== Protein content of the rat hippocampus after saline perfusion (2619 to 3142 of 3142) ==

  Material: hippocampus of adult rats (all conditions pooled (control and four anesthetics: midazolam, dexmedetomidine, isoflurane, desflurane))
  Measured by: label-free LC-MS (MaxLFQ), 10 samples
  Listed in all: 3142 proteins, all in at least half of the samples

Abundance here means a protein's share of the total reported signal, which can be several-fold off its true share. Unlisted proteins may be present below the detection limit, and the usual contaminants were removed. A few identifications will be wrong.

Acadm: 11 ppm; Snap29: 11 ppm; Appl2: 11 ppm; G2: 11 ppm, detected in 9 of 10; Crtac1: 11 ppm; Aarsd1: 11 ppm; Camsap3: 11 ppm; Mpdu1: 11 ppm, detected in 9 of 10; Pigs: 11 ppm, detected in 8 of 10; Ilk: 11 ppm; Gpr37: 11 ppm, detected in 8 of 10; Mon2: 11 ppm, detected in 9 of 10; Aspscr1: 11 ppm; Vti1b: 11 ppm; Scoc: 11 ppm; Rnf214: 11 ppm; Akt3: 11 ppm; Ppil1: 11 ppm, detected in 6 of 10; Trappc6b: 11 ppm; Pcyox1l: 11 ppm; Micu1: 11 ppm; Hs1bp3: 11 ppm, detected in 9 of 10; Trim23: 11 ppm.
Sdr39u1: 11 ppm; Acsf3: 11 ppm; Suox: 11 ppm; Sec61a2: 11 ppm, detected in 9 of 10; Asmtl: 11 ppm; Nek7: 11 ppm; Dock4: 11 ppm; Tmem126a: 11 ppm; Mvk: 11 ppm; Svop: 11 ppm; Plcg1: 11 ppm; Clcn3: 11 ppm; Ralgapa1: 11 ppm, detected in 9 of 10; Nipal3: 11 ppm; Slc8a3: 11 ppm; Gid8: 11 ppm, detected in 9 of 10; Nrbp1: 11 ppm; Zbed5: 11 ppm; Spryd4: 11 ppm; Fam120b: 11 ppm, detected in 6 of 10; Kpna6: 11 ppm; Tpm2: 11 ppm; Crbn: 11 ppm, detected in 8 of 10.
Dip2c: 11 ppm, detected in 9 of 10; Maip1: 11 ppm; Cpt2: 11 ppm; Vps4b: 11 ppm; Hspb1: 11 ppm; Ubxn4: 10 ppm; Mt-nd2: 10 ppm, detected in 9 of 10; Raly: 10 ppm; Rbfox2: 10 ppm; Slc20a2: 10 ppm; Ephx2: 10 ppm, detected in 7 of 10; Cdip1: 10 ppm; Scyl2: 10 ppm; Mtap: 10 ppm; Ak2: 10 ppm; Ecpas: 10 ppm; Gatm: 10 ppm; Babam1: 10 ppm; Coq5: 10 ppm; Scamp4: 10 ppm; Dad1: 10 ppm; Vps25: 10 ppm, detected in 9 of 10; Eif3k: 10 ppm, detected in 7 of 10.
Atl3: 10 ppm; A0A0G2JUD4: 10 ppm, detected in 7 of 10; Stt3a: 10 ppm; Cacnb3: 10 ppm; Camk1: 10 ppm; Lman1: 10 ppm, detected in 8 of 10; Pcbd2: 10 ppm; Dgkq: 10 ppm; Sec61b: 10 ppm; Ppih: 10 ppm; Ap1s1: 10 ppm; Cpped1: 10 ppm; Emc2: 10 ppm; Fbxo3: 10 ppm, detected in 9 of 10; Sqor: 10 ppm; Timm10b: 10 ppm; Commd3: 10 ppm; Gabrb3: 10 ppm; Mmgt1: 10 ppm, detected in 9 of 10; Pmm2: 9.9 ppm; Clvs2: 9.9 ppm; Ccdc93: 9.9 ppm; Gabarapl1/Gabarap: 9.9 ppm.
Urod: 9.8 ppm, detected in 9 of 10; Lmbrd2: 9.8 ppm, detected in 8 of 10; Cep170: 9.8 ppm; Tomm20: 9.8 ppm; Lrba: 9.8 ppm; Rmdn1: 9.8 ppm; Nadk2: 9.8 ppm; Trim9: 9.8 ppm; Rfk: 9.8 ppm; Tp53i11: 9.7 ppm; Sar1b: 9.7 ppm; Lmo7: 9.7 ppm, detected in 6 of 10; Prkaa1: 9.7 ppm; Gca: 9.7 ppm; Actl6b: 9.7 ppm; A0A0G2K226: 9.7 ppm; Cd38: 9.7 ppm; Otud6b: 9.6 ppm, detected in 8 of 10; Ocrl: 9.6 ppm, detected in 6 of 10; Chmp3: 9.6 ppm; Igsf1: 9.6 ppm; Cdc42ep2: 9.6 ppm, detected in 9 of 10; Stt3b: 9.6 ppm.
Rwdd1: 9.6 ppm, detected in 9 of 10; Tbcc: 9.5 ppm; Eef1e1: 9.5 ppm; Atg4b: 9.5 ppm; Mfsd6: 9.5 ppm; Ndufaf4: 9.5 ppm; Sestd1: 9.5 ppm; Flii: 9.5 ppm; Wdr77: 9.5 ppm; Nova2: 9.5 ppm; Gpsm1: 9.5 ppm; Arpp21: 9.4 ppm, detected in 7 of 10; Osbpl8: 9.4 ppm; Emc7: 9.4 ppm; Elavl2: 9.4 ppm; Hecw2: 9.4 ppm, detected in 7 of 10; Elmo1: 9.4 ppm, detected in 7 of 10; Atp6ap2: 9.4 ppm; Chmp2a: 9.4 ppm; Gm2a: 9.4 ppm; Isca1: 9.3 ppm, detected in 9 of 10; Diablo: 9.3 ppm; Pbxip1: 9.3 ppm.
Capg: 9.2 ppm; Cp: 9.2 ppm; Plxnb2: 9.2 ppm, detected in 9 of 10; Snu13: 9.2 ppm; Gosr2: 9.2 ppm; Psd: 9.2 ppm, detected in 9 of 10; Usp46: 9.2 ppm; L2hgdh: 9.1 ppm; Rab33b: 9.1 ppm; Csad: 9.1 ppm; Arhgap26: 9.1 ppm; Nudt21: 9.1 ppm; Ttc9: 9.1 ppm; Iglon5: 9.1 ppm; Adgrb3: 9.1 ppm, detected in 9 of 10; A0A0G2JTW9: 9.1 ppm, detected in 7 of 10; Grm1: 9 ppm; Pitpnb: 9 ppm; Mrps27: 9 ppm; Trappc5: 9 ppm, detected in 9 of 10; Armcx3: 9 ppm, detected in 9 of 10; Stmn3: 9 ppm; Rtn4ip1: 9 ppm.
Bpgm: 8.9 ppm; Pabpn1: 8.9 ppm, detected in 9 of 10; Aplp2: 8.9 ppm, detected in 9 of 10; Abhd17b: 8.8 ppm, detected in 8 of 10; Sdc4: 8.8 ppm, detected in 9 of 10; Trappc4: 8.8 ppm; Naprt: 8.8 ppm, detected in 7 of 10; Dgkh: 8.8 ppm, detected in 5 of 10; Hdhd3: 8.8 ppm; Wipf3: 8.8 ppm, detected in 9 of 10; Dis3l2: 8.8 ppm, detected in 8 of 10; Bcap29: 8.8 ppm, detected in 8 of 10; Tmem38a: 8.8 ppm, detected in 9 of 10; Pnma8b: 8.8 ppm; Mavs: 8.8 ppm; Exoc6b: 8.8 ppm; Stim1: 8.8 ppm; Scn1a: 8.8 ppm; Rap2c: 8.7 ppm; Dek: 8.7 ppm; Sf3b2: 8.7 ppm, detected in 8 of 10; C1h19orf12: 8.7 ppm; Tiam2: 8.7 ppm, detected in 9 of 10.
Mix23: 8.6 ppm, detected in 8 of 10; Uqcc1: 8.6 ppm; Anp32e: 8.6 ppm, detected in 6 of 10; Lysmd1: 8.6 ppm; Galc: 8.5 ppm; Slc22a17: 8.5 ppm; Arl15: 8.5 ppm; Psmf1: 8.5 ppm; Chmp1b2: 8.5 ppm; Nenf: 8.4 ppm; Acadsb: 8.4 ppm; Fundc2: 8.4 ppm; Enpp5: 8.4 ppm; Rbp1: 8.4 ppm, detected in 9 of 10; Sco1: 8.4 ppm; Gabrb1: 8.4 ppm; Agrn: 8.4 ppm; Slc7a11: 8.3 ppm; Fn3k: 8.3 ppm; Ccdc90b: 8.3 ppm, detected in 8 of 10; Ppcdc: 8.3 ppm; Dnph1: 8.3 ppm, detected in 9 of 10; Dctn5: 8.3 ppm.
Hebp2: 8.3 ppm; Gpc4: 8.3 ppm; Pick1: 8.2 ppm, detected in 8 of 10; Dnajc8: 8.2 ppm; Hbs1l: 8.2 ppm; Uqcc2: 8.2 ppm, detected in 9 of 10; Sh2d5: 8.2 ppm; Umps: 8.1 ppm; Dhrs7b: 8.1 ppm; Adhfe1: 8.1 ppm, detected in 6 of 10; Pdyn: 8.1 ppm, detected in 9 of 10; Reep1: 8 ppm; Osbpl2: 8 ppm, detected in 8 of 10; Ilvbl: 8 ppm; Prmt8: 8 ppm, detected in 6 of 10; Glrx2: 8 ppm; Gde1: 8 ppm, detected in 8 of 10; Slc7a10: 8 ppm; Hspa13: 7.9 ppm; Rgs17: 7.9 ppm; Rgs14: 7.9 ppm, detected in 9 of 10; Mcam: 7.9 ppm; Marchf5: 7.8 ppm.
Atl2: 7.8 ppm, detected in 5 of 10; Cstf2: 7.8 ppm; Rer1: 7.8 ppm, detected in 8 of 10; Agap1: 7.7 ppm; Wdr26: 7.7 ppm, detected in 8 of 10; Calcoco1: 7.7 ppm; Rsu1: 7.7 ppm; Ano10: 7.7 ppm, detected in 7 of 10; Npc2: 7.7 ppm; Asl: 7.7 ppm; Mtss2: 7.6 ppm; Kcnd3: 7.6 ppm, detected in 9 of 10; G3bp1: 7.6 ppm, detected in 7 of 10; Stx4: 7.6 ppm, detected in 7 of 10; Atxn2: 7.6 ppm, detected in 8 of 10; Nrxn2: 7.6 ppm; Amt: 7.6 ppm; Lbh: 7.5 ppm; Tm9sf3: 7.5 ppm, detected in 9 of 10; Dagla: 7.5 ppm; Retsat: 7.5 ppm, detected in 7 of 10; Abhd10: 7.5 ppm; Habp4: 7.5 ppm.
Cldn10: 7.5 ppm; Frrs1l: 7.5 ppm; Rilpl1: 7.5 ppm, detected in 9 of 10; Slc25a23: 7.4 ppm, detected in 7 of 10; Tmco1: 7.4 ppm; Lsm4: 7.4 ppm, detected in 7 of 10; Ptn: 7.4 ppm; Prrt1: 7.4 ppm; Hyi: 7.4 ppm, detected in 8 of 10; Chtop: 7.3 ppm; Mmab: 7.3 ppm; Tmem14c: 7.3 ppm, detected in 9 of 10; Fam241b: 7.3 ppm, detected in 8 of 10; B2m: 7.3 ppm; Tmem160: 7.3 ppm, detected in 7 of 10; Gnal: 7.3 ppm; Rasgrp2: 7.2 ppm; Lactb: 7.2 ppm; Fbl: 7.2 ppm; Kif5a: 7.2 ppm; Ccs: 7.2 ppm; Cops9: 7.2 ppm; Slc6a5: 7.2 ppm, detected in 6 of 10.
Lrrc40: 7.2 ppm; Nck2: 7.2 ppm; Dpm1: 7.1 ppm; Prelp: 7.1 ppm, detected in 7 of 10; Ipo4: 7.1 ppm, detected in 8 of 10; Fam91a1: 7.1 ppm, detected in 6 of 10; Fuca1: 7.1 ppm; Grm2: 7.1 ppm, detected in 8 of 10; Dbndd2: 7.1 ppm; Rab15: 7.1 ppm, detected in 9 of 10; Mtmr9: 7 ppm; Washc5: 7 ppm, detected in 9 of 10; Ppp6c: 7 ppm, detected in 6 of 10; Ap3m1: 7 ppm; Jagn1: 6.9 ppm, detected in 8 of 10; Rnps1: 6.9 ppm; Fkbp1b: 6.9 ppm, detected in 7 of 10; Higd1a: 6.9 ppm; Mtres1: 6.9 ppm; Mvd: 6.9 ppm; Pcbd1: 6.9 ppm, detected in 9 of 10; Sec62: 6.9 ppm; Slc4a3: 6.9 ppm, detected in 7 of 10.
Rhot2: 6.8 ppm; Ccdc51: 6.8 ppm, detected in 7 of 10; Gfra2: 6.8 ppm, detected in 7 of 10; Ppm1b: 6.8 ppm; Asphd2: 6.7 ppm; Txndc12: 6.7 ppm, detected in 9 of 10; Lsm12: 6.7 ppm; Tars2: 6.7 ppm; Shtn1: 6.7 ppm, detected in 8 of 10; Pcdh7: 6.7 ppm; Krt8: 6.7 ppm, detected in 9 of 10; Kidins220: 6.6 ppm, detected in 7 of 10; Neo1: 6.6 ppm; Vkorc1l1: 6.6 ppm; Lsm6: 6.6 ppm; Ptpmt1: 6.6 ppm; Prkce: 6.6 ppm, detected in 6 of 10; Lsm2: 6.5 ppm; Cc2d1a: 6.5 ppm, detected in 7 of 10; Gfer: 6.5 ppm; Slc25a24: 6.5 ppm; Emc3: 6.5 ppm, detected in 7 of 10; Cops7b: 6.5 ppm, detected in 8 of 10.
Lin7b: 6.4 ppm; Tsnax: 6.4 ppm, detected in 8 of 10; Kcna4: 6.4 ppm, detected in 9 of 10; Pabpc4: 6.4 ppm, detected in 6 of 10; Inpp5k: 6.4 ppm; Ccdc92: 6.4 ppm; Cnpy3: 6.4 ppm; Acot13: 6.3 ppm, detected in 6 of 10; Snrpc: 6.3 ppm, detected in 7 of 10; Pfdn4: 6.3 ppm, detected in 6 of 10; Nudcd2: 6.3 ppm; Purg: 6.3 ppm, detected in 9 of 10; Rbbp7: 6.3 ppm, detected in 7 of 10; Plch2: 6.2 ppm, detected in 8 of 10; Rasa3: 6.2 ppm, detected in 7 of 10; Triap1: 6.2 ppm; Ctps2: 6.2 ppm; Camk2n1: 6.2 ppm; Ago2: 6.2 ppm; Tkfc: 6.2 ppm, detected in 9 of 10; Ggps1: 6.2 ppm; Dgki: 6.2 ppm; Mgst1: 6.1 ppm, detected in 6 of 10.
Cfap36: 6.1 ppm, detected in 8 of 10; Zfp207: 6.1 ppm, detected in 6 of 10; Tbc1d9b: 6.1 ppm; C1qtnf4: 6.1 ppm; Erlec1: 6 ppm, detected in 7 of 10; Pde6d: 6 ppm, detected in 6 of 10; Ndufaf5: 6 ppm; Taok1: 6 ppm, detected in 9 of 10; Sec61gl2: 6 ppm, detected in 7 of 10; Trappc1: 6 ppm; Fntb: 6 ppm; Dmac2l: 6 ppm; Brcc3: 6 ppm, detected in 9 of 10; Kalrn: 6 ppm, detected in 8 of 10; Nt5e: 5.9 ppm; C1h11orf58: 5.9 ppm, detected in 8 of 10; Akt1s1: 5.9 ppm; Tmem205: 5.9 ppm, detected in 9 of 10; H2afy2: 5.9 ppm, detected in 6 of 10; Commd2: 5.9 ppm, detected in 6 of 10; Ubl5: 5.8 ppm; A1i3: 5.8 ppm; Limd2: 5.8 ppm, detected in 6 of 10.
Thsd7a: 5.8 ppm, detected in 6 of 10; Yjefn3: 5.8 ppm; Adgrb1: 5.8 ppm; Ugt8: 5.7 ppm, detected in 8 of 10; Retreg2: 5.7 ppm; Syt5: 5.7 ppm; Sqstm1: 5.7 ppm; Anxa1: 5.7 ppm, detected in 9 of 10; Prkaa2: 5.6 ppm, detected in 6 of 10; Tesc: 5.6 ppm, detected in 6 of 10; Ttc9c: 5.6 ppm; Abcf2: 5.6 ppm, detected in 8 of 10; G6pc3: 5.6 ppm, detected in 6 of 10; Gmppa: 5.6 ppm; Strip1: 5.6 ppm; Ankrd13d: 5.5 ppm, detected in 8 of 10; Ascl3: 5.5 ppm; Dhtkd1: 5.5 ppm; Bcl2l1: 5.5 ppm; Cyb5r2: 5.5 ppm, detected in 8 of 10; Yes1: 5.5 ppm, detected in 9 of 10; Pnma2: 5.4 ppm, detected in 9 of 10; Sst: 5.4 ppm, detected in 9 of 10.
Vps11: 5.4 ppm, detected in 5 of 10; Ube2r2: 5.4 ppm; Tmed8: 5.4 ppm; Podxl: 5.4 ppm, detected in 9 of 10; Ppp2r2d: 5.4 ppm, detected in 8 of 10; Lzts3: 5.3 ppm, detected in 8 of 10; Camlg: 5.3 ppm, detected in 9 of 10; Cdkn1b: 5.2 ppm, detected in 9 of 10; Fxr1: 5.2 ppm, detected in 9 of 10; Osbpl6: 5.2 ppm, detected in 5 of 10; Cers1: 5.2 ppm, detected in 7 of 10; Ankrd63: 5.1 ppm, detected in 7 of 10; Reps1: 5.1 ppm, detected in 9 of 10; Slc6a3: 5.1 ppm, detected in 7 of 10; Uap1l1: 5.1 ppm, detected in 9 of 10; Fam98a: 4.9 ppm, detected in 9 of 10; Adcy2: 4.9 ppm, detected in 6 of 10; Rbm3: 4.9 ppm, detected in 7 of 10; Slc14a1: 4.9 ppm, detected in 5 of 10; Snap47: 4.9 ppm, detected in 8 of 10; Nrip2: 4.9 ppm, detected in 6 of 10; Phkb: 4.9 ppm, detected in 8 of 10; Csdc2: 4.9 ppm, detected in 9 of 10.
Urm1: 4.8 ppm; Nhlrc2: 4.8 ppm; Pgm2: 4.8 ppm, detected in 7 of 10; Slc25a51: 4.8 ppm; Gprin3: 4.8 ppm, detected in 6 of 10; Ccdc127: 4.7 ppm, detected in 7 of 10; Bzw2: 4.7 ppm, detected in 8 of 10; Syt6: 4.7 ppm, detected in 9 of 10; Ehd2: 4.7 ppm, detected in 6 of 10; Rbmx: 4.7 ppm, detected in 9 of 10; Clcn6: 4.7 ppm, detected in 8 of 10; Bag3: 4.7 ppm, detected in 8 of 10; Spata2L: 4.7 ppm, detected in 6 of 10; Serpinb1b: 4.7 ppm, detected in 5 of 10; Fuom: 4.7 ppm, detected in 8 of 10; Mrps30: 4.7 ppm, detected in 9 of 10; Nolc1: 4.6 ppm, detected in 9 of 10; Plekhb1: 4.6 ppm, detected in 6 of 10; Nat8f4: 4.6 ppm; Spcs3: 4.6 ppm, detected in 9 of 10; Mrps25: 4.6 ppm; Dgkg: 4.5 ppm, detected in 7 of 10; Pars2: 4.5 ppm, detected in 7 of 10.
Psd3: 4.5 ppm, detected in 6 of 10; Pbld: 4.5 ppm, detected in 8 of 10; Kif3b: 4.5 ppm, detected in 5 of 10; Rac3: 4.5 ppm, detected in 5 of 10; Sbds: 4.5 ppm, detected in 9 of 10; Mms19: 4.4 ppm; Tnks1bp1: 4.4 ppm, detected in 5 of 10; Ccdc124: 4.4 ppm, detected in 9 of 10; Shisa7: 4.3 ppm, detected in 6 of 10; Timm23: 4.3 ppm, detected in 9 of 10; Bcr: 4.3 ppm, detected in 7 of 10; Gab1: 4.3 ppm; Arhgdib: 4.2 ppm, detected in 6 of 10; Shfl: 4.2 ppm, detected in 9 of 10; Ube2j1: 4.2 ppm; Eif6: 4.2 ppm; Evi2a: 4.2 ppm, detected in 7 of 10; Ndufaf3: 4.2 ppm, detected in 5 of 10; Pip4p1: 4.1 ppm, detected in 6 of 10; Fkbp5: 4.1 ppm; Slc25a27: 4.1 ppm, detected in 5 of 10; Edf1: 4.1 ppm, detected in 9 of 10; Cacng2: 4 ppm, detected in 6 of 10.
Vipas39: 4 ppm, detected in 6 of 10; Bax: 4 ppm, detected in 8 of 10; Napepld: 4 ppm, detected in 6 of 10; Pyurf: 3.9 ppm, detected in 9 of 10; Pcdh10: 3.9 ppm, detected in 7 of 10; Rbks: 3.9 ppm; Ttc19: 3.8 ppm, detected in 5 of 10; Tmem132b: 3.8 ppm, detected in 6 of 10; Custos: 3.8 ppm, detected in 5 of 10; Pgbd5: 3.7 ppm, detected in 8 of 10; Myl6b: 3.6 ppm; Myl9: 3.6 ppm, detected in 7 of 10; Bloc1s2: 3.6 ppm, detected in 8 of 10; Clvs1: 3.6 ppm, detected in 5 of 10; Rps6ka5: 3.6 ppm, detected in 7 of 10; Sec11c: 3.5 ppm, detected in 8 of 10; Eif1a: 3.5 ppm, detected in 5 of 10; Pptc7: 3.5 ppm, detected in 6 of 10; Serpina1: 3.4 ppm, detected in 7 of 10; Iqgap2: 3.4 ppm, detected in 5 of 10; Cpeb2: 3.4 ppm, detected in 6 of 10; Cartpt: 3.3 ppm, detected in 6 of 10; Cd34: 3.3 ppm.
Ufsp2: 3.3 ppm, detected in 5 of 10; Emc10: 3.2 ppm, detected in 5 of 10; Cpt1c: 3.2 ppm, detected in 6 of 10; Bgn: 3.1 ppm, detected in 6 of 10; Tnfaip8: 3.1 ppm, detected in 6 of 10; Stk38l: 3.1 ppm, detected in 5 of 10; Ednrb: 3.1 ppm, detected in 7 of 10; Luzp1: 3.1 ppm, detected in 6 of 10; Gale: 3.1 ppm, detected in 6 of 10; Snrpb2: 3.1 ppm, detected in 8 of 10; Kcnj16: 3 ppm, detected in 6 of 10; Kctd4: 3 ppm, detected in 6 of 10; Ublcp1: 3 ppm, detected in 8 of 10; Rab9a: 2.9 ppm, detected in 5 of 10; Chrm1: 2.9 ppm, detected in 6 of 10; Il1rap: 2.8 ppm, detected in 9 of 10; S100a10: 2.6 ppm, detected in 6 of 10; Timp2: 2.6 ppm, detected in 8 of 10; Slc18a2: 2.5 ppm, detected in 9 of 10; Fam81a: 2.4 ppm, detected in 5 of 10; Stk11: 2.4 ppm, detected in 5 of 10; Ca1: 2.4 ppm, detected in 6 of 10; Slc6a4: 2.4 ppm, detected in 5 of 10.
Sphk2: 2.3 ppm, detected in 5 of 10; Ninj1: 2.2 ppm, detected in 9 of 10; Arfgap2: 2.2 ppm, detected in 5 of 10; Kit: 2.1 ppm, detected in 5 of 10; Adcy1: 2 ppm, detected in 6 of 10; Ric8a: 2 ppm, detected in 5 of 10; Coch: 2 ppm, detected in 6 of 10; Ace: 1.9 ppm, detected in 5 of 10; Trh: 1.8 ppm, detected in 6 of 10; Pomgnt2: 1.7 ppm, detected in 6 of 10; Serpina3k/Serpina3l: 1.7 ppm, detected in 5 of 10; Rimkla: 1.6 ppm, detected in 5 of 10; Gstm2: 1.6 ppm, detected in 5 of 10; Hbb-b1: 1.6 ppm, detected in 5 of 10; Fgf1: 1.6 ppm, detected in 6 of 10; Cplx3: 1.3 ppm, detected in 6 of 10; Myh7: 1 ppm, detected in 8 of 10; Myh2: 0.78 ppm.